## HVO_2661 (aminotransferase class V (serine--pyruvate aminotransferase / alanine--glyoxylate aminotransferase)), Haloferax volcanii

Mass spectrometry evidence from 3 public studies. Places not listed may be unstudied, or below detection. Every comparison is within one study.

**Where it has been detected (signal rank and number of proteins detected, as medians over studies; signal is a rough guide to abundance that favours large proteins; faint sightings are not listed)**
- cultured cells [no. 430 of 2100 (2 studies, 360 to 500)]

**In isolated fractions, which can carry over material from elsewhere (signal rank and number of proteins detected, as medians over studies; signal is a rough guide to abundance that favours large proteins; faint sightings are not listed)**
- cultured cells, soluble fraction [no. 150 of 2200 (1 study)]
- cultured cells, membranes [no. 340 of 2200 (1 study)]